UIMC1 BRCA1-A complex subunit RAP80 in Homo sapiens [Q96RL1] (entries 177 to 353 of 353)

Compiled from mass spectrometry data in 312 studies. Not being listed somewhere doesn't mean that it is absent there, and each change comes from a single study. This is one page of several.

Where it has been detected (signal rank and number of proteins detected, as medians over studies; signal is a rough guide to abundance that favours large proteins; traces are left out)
  Flp-In T-REx 293 cells  rank 5000 of 8300 (1 study)
  gastric cancer cell lines  rank 4800 of 7500 (1 study)
  LS1034 cells  rank 4900 of 7900 (1 study)
  SW480 cells  rank 5100 of 8200 (4 studies, 2500 to 5700)
  NCI-H1975 cells  rank 5000 of 7900 (1 study)
  Calu-3 cells (Homo sapiens with Severe acute respiratory syndrome coronavirus 2)  rank 4800 of 7400 (3 studies, 3100 to 5100)
  K029A cells  rank 4600 of 6600 (1 study)
  Huh7 cells (Homo sapiens with MERS coronavirus)  rank 4700 of 6900 (1 study)
  TT cells  rank 5100 of 8100 (1 study)
  PC-3 cells  rank 4900 of 7500 (2 studies, 4800 to 5000)
  BT-20 cells  rank 5100 of 8100 (1 study)
  NB1 cells  rank 5200 of 8300 (2 studies, 4200 to 6200)
  mesenchymal stem cells  rank 4800 of 7200 (2 studies, 4700 to 5000)
  leukemic stem/progenitor cells  rank 5000 of 7800 (1 study)
  MFM223 and MDA-MB-231 cells  rank 4800 of 6900 (1 study)
  OPM-2 cells  rank 5200 of 8100 (1 study)
  T47D cells  rank 4800 of 6900 (1 study)
  melanoma cells  rank 5000 of 7400 (1 study)
  DLD-1 cells  rank 5600 of 9300 (2 studies, 5300 to 6000)
  COR-L24 cells  rank 5400 of 8500 (1 study)
  iPSC-derived neuronal cells  rank 5200 of 7600 (1 study)
  MEL202 R625G-DEG cells  rank 5300 of 7900 (1 study)
  MV4-11 cells  rank 5500 of 8400 (2 studies, 4700 to 6200)
  IMR-90 cells  rank 5400 of 8100 (1 study)
  A431 cells  rank 5300 of 7900 (1 study)
  SW1463 cells  rank 5600 of 8600 (1 study)
  glioma stem cells  rank 5700 of 8500 (2 studies, 4600 to 6800)
  OVCAR-3 cells  rank 5800 of 8700 (2 studies, 5000 to 6700)
  prostate cancer cells  rank 6200 of 9600 (1 study)
  trophectoderm-like cells  rank 6000 of 8600 (1 study)
  HT-29 cells  rank 6400 of 9100 (3 studies, 2200 to 6700)
  colorectal tumor  rank 6800 of 10000 (1 study)

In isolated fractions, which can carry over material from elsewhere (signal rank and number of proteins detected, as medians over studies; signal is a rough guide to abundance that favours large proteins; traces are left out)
  T47D cells, mitochondria  rank 190 of 2100 (1 study)
  MCF-12F cells, mitochondria  rank 300 of 2100 (1 study)
  MDA-MB-231 cells, mitochondria  rank 320 of 2100 (1 study)
  Huh7 cells, nucleus  rank 740 of 4200 (1 study)
  HEK293T cells, microsomes  rank 1800 of 6400 (1 study)
  fibroblasts, nucleus (Homo sapiens with Murine respirovirus)  rank 2000 of 6600 (1 study)

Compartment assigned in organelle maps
  nucleus  U2OS cells, NCI-H1568 cells, NCI-H1975 cells, NCI-H2009 cells, NCI-H727 cells, Flp-In 293 cells, iNeurons, CFBE41o- cells

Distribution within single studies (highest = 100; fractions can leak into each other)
  haematopoietic and lymphoid cancer cell lines 100, urinary tract cancer cells 83, endometrium cancer cell lines 80, bone cancer cell lines 79, down to upper aerodigestive tract cancer cell lines 39
  HCC1954 cells 100, BT-549 cells 56, HCC1937 cells 50, LCC2 cells 50, down to HCC1187 cells 35
  embryoid bodies 100, induced pluripotent stem cells 96, foreskin fibroblasts 53
  embryonic stem cells 100, embryoid bodies 76, foreskin fibroblasts 54
  KYSE-270 cells 100, SU.86.86 cells 34, TT cells 27, COR-L24 cells 25
  BLM cells 100, K562 cells 83, SK-MEL-2 cells 79, SK-MEL-147 cells 72, down to A431 cells 33
  SW1990 cells 100, AsPC-1 cells 69, MIA PaCa-2 cells 66, HPAC cells 65, down to Panc 10.05 cells 41
  fractions of neural stem cells: nucleus 100, whole 35, cytosol 29
  fractions of HEK293T cells: whole 100, microsomes 82, REEP5-positive ER membrane vesicles 51

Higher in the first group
  human HCT-116 colon cancer cells; CB039 (24 h) vs DMSO: 1.8× (n=4)
  human HCT116 cells with auxin-inducible degron-tagged UPF1; auxin-induced UPF1 depletion (15 h) vs DMSO: 1.7× (n=5)
  human HCT116 cells with auxin-inducible degron-tagged UPF1; auxin-induced UPF1 depletion (18 h) vs DMSO: 1.8× (n=5)
  human HCT116 cells with auxin-inducible degron-tagged UPF1; auxin-induced UPF1 depletion (24 h) vs DMSO: 1.8× (n=4)
  human HCT116 cells; indisulam (24 h) vs DMSO: 2.5× (n=6)
  human induced pluripotent stem cells 201B7 vs human dermal fibroblasts HDF1388 in culture; iPSC 201B7 vs parental dermal fibroblasts: 1.6× (n=3)
  human induced pluripotent stem cells differentiated into keratinocytes in culture; passage 0 vs day 17 of differentiation: 1.7× (n=5)
  human K029A melanoma cells; chronic BRAF-inhibitor resistant vs parental, both DMSO-treated: 1.3× (n=3)
  human MCF-7 breast cancer cells; FGF2 (24 h) vs control: 1.6× (n=3)
  human MCF7 breast cancer cells; tamoxifen-resistant (TAMR) vs parental, both serum-starved and unstimulated: 1.7× (n=3)
  human NCI-H1944 lung adenocarcinoma cells; IFN-γ (48 h) vs no IFN-γ, both with negative control siRNA: 1.3× (n=3)
  hSYN1::dTomato-positive cells FACS-sorted from telencephalic organoids grown from human H9 dual reporter stem cells; day 120 vs day 40 in hSYN1::dTomato+ neurons: 1.4× (n=3)
  human WERI-RB1 retinoblastoma cells; etoposide-resistant WERI-ETOR vs parental WERI-RB1: 2× (n=5)

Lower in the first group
  primary B cells isolated from human peripheral blood and cultured; EBV infection (2 days) vs uninfected: 1.4× (n=3)
  primary B cells isolated from human peripheral blood and cultured; EBV infection (4 days) vs uninfected: 2.1× (n=3)
  primary B cells isolated from human peripheral blood and cultured; EBV infection (7 days) vs uninfected: 2.3× (n=3)
  primary B cells isolated from human peripheral blood and cultured; EBV infection (14 days) vs uninfected: 2.5× (n=3)
  primary B cells isolated from human peripheral blood and cultured; EBV infection (28 days) vs uninfected: 2.6× (n=3)
  10-week cortical organoids differentiated from human induced pluripotent stem cells vs human induced pluripotent stem cells (UCLiOO017-A-1 line); cortical organoids (IDMA medium) vs undifferentiated iPSCs: quantified only in iPSC (n=3)
  embryoid bodies differentiated from human HS980 embryonic stem cells vs human HS980 embryonic stem cells; embryoid body differentiation vs undifferentiated stem cells: 1.3× (n=3)
  laser-microdissected epithelial cells from human fallopian tube lesions and high-grade serous carcinoma; p53 signature vs FOXJ1-negative epithelium: 1.5× (n=5)
  human HEK293 cells; FLAG-UPF3A overexpression vs wild type: quantified only in wild type (n=4)
  human HEK293 cells grown on glucose medium; Orf9b expression vs mock, in TOM70 knockdown cells: quantified only in TOM70 KD mock (n=4)
  human HEK293T cells; MG132 vs DMSO in complete medium: 1.5× (n=4)
  human HEK293T cells; MG132 vs DMSO in cysteine-free medium: 2.2× (n=4)
  NP-40-insoluble fraction of human IMR90 lung fibroblasts; replicative senescent vs proliferative: 2× (n=4)
  proliferative early-passage human IMR90 lung fibroblasts; Inflachromene (5 days) vs untreated: 1.7× (n=3)
  induced hepatocytes differentiated from human iPSCs in culture vs human induced pluripotent stem cells; induced hepatocytes vs iPSCs, both control: 1.7× (n=5)
  H9 human embryonic stem cells differentiating into induced neurons by NGN2 induction; day 2 vs day 0 of neuronal differentiation: 1.3× (n=2)
  H9 human embryonic stem cells differentiating into induced neurons by NGN2 induction; day 4 vs day 0 of neuronal differentiation: 1.3× (n=2)
  H9 human embryonic stem cells differentiating into induced neurons by NGN2 induction; day 6 vs day 0 of neuronal differentiation: 1.7× (n=2)
  H9 human embryonic stem cells differentiating into induced neurons by NGN2 induction; day 8 vs day 0 of neuronal differentiation: 1.7× (n=2); this study has 2 more such comparisons
  human iPSC-derived cells carrying doxycycline-inducible NGN2, cultured feeder-free; day 14 of neuronal induction vs undifferentiated iPSCs: 1.8× (n=3)
  human induced pluripotent stem cells differentiated into keratinocytes in culture; day 17 of differentiation vs day 0: 1.7× (n=5)
  human KOLF2.1J iPSCs differentiated into neurons in culture; day 7 of neuronal differentiation vs undifferentiated iPSCs: 1.8× (n=5)
  human KOLF2.1J iPSCs differentiated into neurons in culture; day 10 of neuronal differentiation vs undifferentiated iPSCs: 2.1× (n=5)
  human KOLF2.1J iPSCs differentiated into neurons in culture; day 14 of neuronal differentiation vs undifferentiated iPSCs: 2.6× (n=5)
  human KOLF2.1J iPSCs differentiated into neurons in culture; day 21 of neuronal differentiation vs undifferentiated iPSCs: 3.7× (n=5)
  human NGN3-inducible iPSC-derived neurons (NGN3m line) differentiated in culture; day 5 vs day 3 of doxycycline-induced NGN3 differentiation: 1.7× (n=3)
  human iPSC-derived (KOLF2.1J) neurons differentiated for 21 days; HSV-1 (MOI 1, 5 days) vs mock infection: 2.4× (n=3)
  human Ff-I01 iPSCs differentiated into hepatocyte-like cells in 2D culture; day 11 of differentiation vs day 0 iPSCs: 1.4× (n=3)
  human Ff-I01 iPSCs differentiated into hepatocyte-like cells in 2D culture; day 13 of differentiation vs day 0 iPSCs: 2.1× (n=3)
  human Ff-I01 iPSCs differentiated into hepatocyte-like cells in 2D culture; day 21 of differentiation vs day 0 iPSCs: 1.8× (n=3)
  lysosomes isolated by Lyso-IP from human K562 CRISPRi cells (total lysosomal extract); ATP6V1E1 knockdown vs non-targeting control: 1.6× (n=3)
  human LNCaP cells grown in charcoal-stripped serum medium; 10 nM R1881 vs ethanol vehicle: 1.6× (n=3)
  human MDA-MB-231 breast cancer cells; palbociclib (7 days) vs DMSO, in serum-containing medium: 2× (n=2)
  human MDA-MB-231 breast cancer cells; palbociclib (7 days) vs DMSO, serum-free medium for the last 24 h: 1.8× (n=3)
  human ReNcell neural stem cells differentiated into neurons; day 3 vs day 0 of neuronal induction, 2D culture: 1.5× (n=2)
  human ReNcell neural stem cells differentiated into neurons; day 8 vs day 0 of neuronal induction, 2D culture: 2.4× (n=2)
  human ReNcell neural stem cells differentiated into neurons; day 18 vs day 0 of neuronal induction, 2D culture: 2.9× (n=2)
  human ReNcell neural stem cells differentiated into neurons; day 3 vs day 0 of neuronal induction, 3D culture: 1.8× (n=2); this study has 2 more such comparisons
  human SH-SY5Y neuroblastoma cells; differentiation for 10 days vs undifferentiated, wild type: 3.2× (n=3)
  PMA-differentiated human THP-1 macrophages vs human THP-1 cells; PMA-differentiated M0 macrophages vs undifferentiated THP-1 monocytes: 1.6× (n=3)
  human naive pluripotent stem cells differentiated in 2D culture toward trophectoderm; 2% DMSO vs N2B27 medium without DMSO: 1.6×
  human U937 promonocytic cells; DON vs untreated: 1.4× (n=3)
  human U937 promonocytic cells; DON plus prostratin vs untreated: 1.4× (n=3)
  human WI-38 fibroblast cells; aging vs control: 2.3×

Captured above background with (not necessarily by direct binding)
  anti-ARID1A co-immunoprecipitations from human HBLAK urothelial cells; ARID1A antibody pull-down vs IgG control: quantified only in ARID1A IP (n=3)
  affinity enrichments from human HEK293 cell extracts; non-hydrolyzable pS65-ubiquitin bait vs empty beads: quantified only in nh-pUb (n=3)
  Strep-Tactin pull-downs from human HEK293T cell lysate; ubiquitin pull-down vs empty beads: 20× (n=3)
  anti-GFP pull-downs from human HEK293T cells transiently expressing GFP-fusion proteins; GFP-TRIB3 pull-down vs GFP alone: 8.1× (n=3)
  anti-GFP pull-downs from human HEK293T cells transiently expressing GFP-fusion proteins; GFP-TRIB3 C-terminal deletion pull-down vs GFP alone: 11× (n=3)
  BioID streptavidin pull-downs from human HEK293T cells; TRMT112-BirA* pull-down vs eGFP-BirA*: 3.4× (n=5)
  anti-FLAG pull-downs from human HEK293T cells; NUDT5 Y74F-3xFlag pull-down vs untagged control pull-down: 2.1× (n=3, technical repeats)
  nuclear anti-Rb immunoprecipitates from human MCF7 cells vs nuclear anti-IgG immunoprecipitates from human MCF7 cells; Rb IP vs IgG IP, in abemaciclib-treated cells: 38× (n=3)
  neutravidin pull-downs of biotinylated proteins from human NB4 cells expressing BirA ligase; C/EBPα p42-BirA vs BirA alone: 2.9× (n=8)
  human NCI-H69 small cell lung cancer cells; EZH2 ProtA-TurboID vs IgG control, after DMSO: 2.8× (n=3)
  streptavidin pull-downs of biotinylated proteins from human RKO cells expressing TurboID-TRIM52 vs streptavidin pull-downs of biotinylated proteins from human RKO cells expressing TurboID-EGFP; TurboID-TRIM52 pull-down vs TurboID-EGFP pull-down, both with epoxomicin: 3.3× (n=3)
  anti-TY-1 pull-downs from human RPE1 hTERT TP53-/- BRCA1-/- cells with dox-inducible BRCA1 constructs; BRCA1 lacking exon 11 pull-down vs empty vector pull-down: quantified only in BRCA1 delta11 (n=3)
  affinity enrichments from human SH-SY5Y cell extracts; ubiquitin bait vs empty beads: quantified only in Ub (n=3)
  streptavidin pull-downs from human U2OS cell lines stably expressing TurboID constructs; TurboID-PML wild type vs TurboID alone: quantified only in PML WT (n=3)
  streptavidin pull-downs from human U2OS cell lines stably expressing TurboID constructs; TurboID-PML wild type vs TurboID alone, both with arsenic trioxide: quantified only in PML WT ATO (n=3)
  anti-ARID1A co-immunoprecipitations from human UROtsa urothelial cells; ARID1A antibody pull-down vs IgG control: quantified only in ARID1A IP (n=3)

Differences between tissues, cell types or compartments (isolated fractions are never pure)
  Homo sapiens CD4+ T cells; nucleus vs cytosol, resting cells: 5.2× higher (n=3)
  Homo sapiens; fibroblasts vs iPSCs: 1.8× lower (n=3)
  Homo sapiens; foreskin fibroblasts vs H9 embryonic stem cells: 1.5× lower (n=3)
  Homo sapiens; foreskin fibroblasts vs HS980 embryonic stem cells: 1.8× lower (n=3)
  Homo sapiens HEK293F cells; nuclear fraction vs cytoplasmic fraction: quantified only in nucleus input (n=4)
  human neural stem cells; nucleus vs whole cell input: 2.7× higher (n=4)
  human neural stem cells; nucleus vs cytosol: 3.2× higher (n=4)

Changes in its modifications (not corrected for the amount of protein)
  K31 ubiquitination (GlyGly-Lys) (Q96RL1): human A549-ACE2 cells; SARS-CoV-2 infection (24 h) vs mock: 1.6× lower (n=4)
  K382 acetylation (Q96RL1): human HAP1 cells; MS-275 (3 µM, 24 h) vs untreated: 1.4× lower (n=3)
  K382 acetylation (Q96RL1): human HAP1 cells; HDAC3 knockout with catalytically inactive HDAC3 vs wild type: 1.4× higher (n=3)
  K559 acetylation (Q96RL1): human HAP1 cells; HDAC3 knockout with catalytically inactive HDAC3 vs wild type: 1.6× higher (n=3)
  K567 acetylation (Q96RL1): human HAP1 cells; HDAC3 knockout with catalytically inactive HDAC3 vs wild type: 1.5× higher (n=3)
  K607 acetylation (Q96RL1): human HAP1 cells; MS-275 (3 µM, 24 h) vs untreated: 1.5× higher (n=3)
  K607 acetylation (Q96RL1): human HAP1 cells; HDAC3 knockout with catalytically inactive HDAC3 vs wild type: 1.4× higher (n=3)
  S101 phosphorylation (Q96RL1): human 59M ovarian cancer cells; CT45 siRNA vs control siRNA, carboplatin: quantified only in siCtrl carboplatin (n=4)
  S101 phosphorylation (Q96RL1): human NCI-H358 lung cancer cells; MRTX1257 (72 h) vs DMSO: 1.6× lower (n=4)
  S101 phosphorylation (Q96RL1): human Jurkat T cells; activation for 6 h vs unstimulated: 2.9× higher (n=3)
  S101 phosphorylation (Q96RL1): human MIA PaCa-2 pancreatic cancer cells; MRTX1257 (24 h) vs DMSO: 1.6× higher (n=4)
  S101 phosphorylation (Q96RL1): human PANC-1 pancreatic carcinoma cells; vvDD-IL2 vaccinia virus infection vs mock: 1.7× higher (n=4)
  S101 phosphorylation (Q96RL1): human pluripotent stem cells differentiating into cerebral organoids; 8 days vs 0 min of differentiation: 1.7× lower (n=4)
  S101 phosphorylation (Q96RL1): human SW837 colorectal cancer cells; MRTX1257 (72 h) vs DMSO: 1.5× lower (n=4)
  S140 phosphorylation (Q96RL1): human 59M ovarian cancer cells; CT45 siRNA vs control siRNA, untreated: 2.1× higher (n=4)
  S140 phosphorylation (Q96RL1): human NCI-H358 lung cancer cells; MRTX1257 (24 h) vs DMSO: 1.6× lower (n=4)
  S140 phosphorylation (Q96RL1): human NCI-H358 lung cancer cells; MRTX1257 (72 h) vs DMSO: 1.6× lower (n=4)
  S140 phosphorylation (Q96RL1): human pluripotent stem cells differentiating into cerebral organoids; 8 days vs 0 min of differentiation: 1.4× lower (n=4)
  S205 phosphorylation (Q96RL1): human BL-2 Burkitt lymphoma cells; 30 min anti-IgM stimulation vs unstimulated, both with DMSO solvent: 1.3× lower (n=2)
  S205 phosphorylation (Q96RL1): human ML-1 cells; 10% serum (10 min) vs untreated: 27× lower (n=4)
  S224 phosphorylation (Q96RL1): human PANC-1 pancreatic carcinoma cells; vvDD-IL2 vaccinia virus infection vs mock: 1.7× higher (n=4)
  S29 phosphorylation (Q96RL1): human OVCAR5 ovarian cancer cells; cisplatin for 24 h vs untreated, V5 control cells: 1.9× lower (n=4)
  S29 phosphorylation (Q96RL1): human PC3 prostate cancer cells; 10 µM KBU2046 (4 h) vs vehicle: 2.7× higher (n=3)
  S29 phosphorylation (Q96RL1): human RPE-1 retinal pigment epithelial cells; DYRK1A(WT)-SFB overexpression vs parental: 2.2× lower (n=4)
  S29 phosphorylation (Q96RL1): human RPE-1 retinal pigment epithelial cells; kinase-dead DYRK1A(K188R)-SFB vs wild-type DYRK1A-SFB overexpression: 2.1× higher (n=4)
  S380 phosphorylation (Q96RL1): human BL-2 Burkitt lymphoma cells; 30 min anti-IgM stimulation vs unstimulated, both with DMSO solvent: 1.4× higher (n=2)
  S402 phosphorylation (Q96RL1): human pluripotent stem cells differentiating into cerebral organoids; 8 days vs 0 min of differentiation: 1.5× lower (n=4)
  S44 and/or S46 phosphorylation (Q96RL1): human OVCAR5 ovarian cancer cells; cisplatin for 24 h vs untreated, V5-CT45 cells: 2.6× higher (n=4)
  S463 phosphorylation (Q96RL1): human DLD-1 cells; 10% serum (10 min) vs untreated: 44× lower (n=4)
  S463 phosphorylation (Q96RL1): human HCT116 cells; Salmonella infection (30 min) vs uninfected: 1.5× higher (n=3)
  S463 phosphorylation (Q96RL1): human HCT116 cells; Salmonella infection (2 h) vs uninfected: 1.5× higher (n=3)
  S463 phosphorylation (Q96RL1): human ML-1 cells; 10% serum (10 min) vs untreated: 4.6× lower (n=4)
  S463 phosphorylation (Q96RL1): human OVCAR5 ovarian cancer cells; cisplatin for 24 h vs untreated, V5-CT45 cells: 2× lower (n=4)
  S463 phosphorylation (Q96RL1): human retinal pigment epithelial cells; okadaic acid vs untreated: 1.4× lower (n=3)
  S547 phosphorylation (Q96RL1): human OVCAR5 ovarian cancer cells; cisplatin for 24 h vs untreated, V5-CT45 cells: quantified only in CT45 cisplatin 24h (n=4)
  S597 phosphorylation (Q96RL1): human RPE-1 retinal pigment epithelial cells; DYRK1A(WT)-SFB overexpression vs parental: 6.1× lower (n=4)
  S627 phosphorylation (Q96RL1): human BT-474 cells; 10% serum (10 min) vs untreated: 3.4× higher (n=4)
  S627 phosphorylation (Q96RL1): human cardiac myocytes (HCM) in culture; 10% serum (10 min) vs untreated: 20× higher (n=4)
  S627 phosphorylation (Q96RL1): human DLD-1 cells; 10% serum (10 min) vs untreated: 4.6× higher (n=4)
  S627 phosphorylation (Q96RL1): human HaCaT cells; 10% serum (10 min) vs untreated: 5.4× higher (n=4)
  S627 phosphorylation (Q96RL1): human ML-1 cells; 10% serum (10 min) vs untreated: 2.5× higher (n=4)
  S627 phosphorylation (Q96RL1): human skin-derived mast cells cultured from skin; SCF (8 min) vs untreated: quantified only in SCF 8 min (n=3)
  S653 phosphorylation (Q96RL1): human OVCAR5 ovarian cancer cells; cisplatin for 24 h vs untreated, V5 control cells: 1.8× lower (n=4)
  S653 phosphorylation (Q96RL1): human OVCAR5 ovarian cancer cells; cisplatin for 24 h vs untreated, V5-CT45 cells: 2.1× lower (n=4)
  S653 phosphorylation (Q96RL1): human retinal pigment epithelial cells; USP7 inhibitor (2 h) vs untreated: 1.4× lower (n=3)
  S653 phosphorylation (Q96RL1): human retinal pigment epithelial cells; USP7 inhibitor (4 h) vs untreated: 1.4× lower (n=2)
  S653 phosphorylation (Q96RL1): human RPE1 epithelial cells; DYRK1B-SFB overexpression (doxycycline, 36 h) vs DYRK1B control line: 3× lower (n=2)
  S681 phosphorylation (Q96RL1): human BL-2 Burkitt lymphoma cells; 30 min anti-IgM stimulation vs unstimulated, both with DMSO solvent: 1.6× higher (n=2)
  T670 phosphorylation (Q96RL1): human BL-2 Burkitt lymphoma cells; 30 min anti-IgM stimulation vs unstimulated, both with DMSO solvent: 1.6× higher (n=2)